Title: BP3454 Lipoprotein in Bordetella pertussis

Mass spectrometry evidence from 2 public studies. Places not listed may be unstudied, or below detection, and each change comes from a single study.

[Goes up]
• hfq deletion vs wild type, both in iron-replete medium, in Bordetella pertussis Tohama I cultured in Steiner-Scholte medium: quantified only in hfq mutant iron-replete (n=4)
• JN1 rplN 5'-UTR mutant vs wild type, in TCA-precipitated culture supernatant of Bordetella pertussis Tohama I grown in Stainer-Scholte medium: 2.1x (n=3)

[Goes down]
• iron-depleted vs iron-replete medium, hfq mutant, in Bordetella pertussis Tohama I cultured in Steiner-Scholte medium: quantified only in hfq mutant iron-replete (n=4)